Human THP-1 lysate proteins captured by cap1 versus 5'-hydroxyl single-stranded RNA

A synthetic single-stranded RNA matching the 5' end of a coronavirus genome was given a cap1 structure, a 7-methylguanosine cap with 2'-O-methylation of the first nucleotide, as found on host mRNA. It was compared with a matching RNA carrying a 5' hydroxyl; both were bound to beads and incubated with lysate from human THP-1 monocytic cells. Many viruses mimic cap1 to avoid detection by IFIT1, which prefers RNA lacking the ribose methylation.

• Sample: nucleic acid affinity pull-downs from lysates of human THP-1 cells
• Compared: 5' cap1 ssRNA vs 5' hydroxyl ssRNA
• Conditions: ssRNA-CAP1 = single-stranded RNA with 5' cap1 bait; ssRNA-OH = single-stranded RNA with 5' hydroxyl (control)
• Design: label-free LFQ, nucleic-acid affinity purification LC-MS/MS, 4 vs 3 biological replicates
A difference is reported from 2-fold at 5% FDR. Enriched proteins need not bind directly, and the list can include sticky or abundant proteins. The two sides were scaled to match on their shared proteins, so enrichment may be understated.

Of 381 proteins compared, 34 were enriched.

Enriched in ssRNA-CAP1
• NCBP1, Nuclear cap-binding protein subunit 1	3800×, 4/4 agree, q=1e-08
• NCBP2, Nuclear cap-binding protein subunit 2	2500×, 4/4 agree, q=1e-07
• NELFE, Negative elongation factor E	1700×, 4/4 agree, q=2e-08
• KPNA3, Importin subunit alpha-4	740×, 4/4 agree, q=2e-06
• KPNA2, Importin subunit alpha-1	560×, 4/4 agree, q=1e-05
• EIF4E, Eukaryotic translation initiation factor 4E	410×, 4/4 agree, q=8e-07
• CMTR1, Cap-specific mRNA (nucleoside-2'-O-)-methyltransferase 1	310×, 4/4 agree, q=4e-07
• IFIT1, Antiviral innate immune response effector IFIT1	280×, 4/4 agree, q=4e-07
• SRRT, Serrate RNA effector molecule homolog	270×, 4/4 agree, q=9e-06
• DHX15, ATP-dependent RNA helicase DHX15	170×, 4/4 agree, q=1e-08
• IFIT3, Interferon-induced protein with tetratricopeptide repeats 3	130×, 4/4 agree, q=1e-06
• NELFB, Negative elongation factor B	110×, 4/4 agree, q=8e-05
• EIF4G1, Eukaryotic translation initiation factor 4 gamma 1	110×, 4/4 agree, q=0.0001
• LARP1, La-related protein 1	24×, 4/4 agree, q=5e-06
• PABPC4, Polyadenylate-binding protein 4	22×, 4/4 agree, q=2e-06
• PABPC1, Polyadenylate-binding protein 1	20×, 4/4 agree, q=0.0002
• TDRD7, Tudor domain-containing protein 7	16×, 4/4 agree, q=0.0003
• SMN1, Survival motor neuron protein	12×, 4/4 agree, q=4e-06
• MSI2, RNA-binding protein Musashi homolog 2	8.8×, 4/4 agree, q=7e-05
• EIF4EBP1, Eukaryotic translation initiation factor 4E-binding protein 1	7.9×, 4/4 agree, q=5e-05
• ELAVL1, ELAV-like protein 1	7.8×, 4/4 agree, q=0.003
• RPS11, Small ribosomal subunit protein uS17	2.3×, 2/2 agree, q=0.02
• SRSF1, Serine/arginine-rich splicing factor 1	2.3×, 3/3 agree, q=0.03

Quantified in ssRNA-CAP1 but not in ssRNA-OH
• PHAX, Phosphorylated adapter RNA export protein	4/4 replicates
• NCBP3, Nuclear cap-binding protein subunit 3	4/4 replicates
• C8orf88, Uncharacterized protein C8orf88	4/4 replicates
• RNMT, mRNA cap guanine-N(7) methyltransferase	4/4 replicates
• KPNA4, Importin subunit alpha-3	4/4 replicates
• RAMAC, RNA guanine-N7 methyltransferase activating subunit	4/4 replicates
• NELFCD, Negative elongation factor C/D	4/4 replicates
• DDX20, Probable ATP-dependent RNA helicase DDX20	4/4 replicates
• GEMIN4, Gem-associated protein 4	4/4 replicates
• MRPL57, Large ribosomal subunit protein mL63	4/4 replicates
• EIF4E2, Eukaryotic translation initiation factor 4E type 2	4/4 replicates

The nuclear cap-binding complex (NCBP1, NCBP2, NCBP3), its partners NELF, PHAX, SRRT and importin-α, and the cytoplasmic EIF4E–EIF4G1 complex are all enriched. So are the cap methyltransferases RNMT with RAMAC, and CMTR1. IFIT1 and IFIT3 remain clearly enriched against the uncapped control despite the 2'-O-methylation.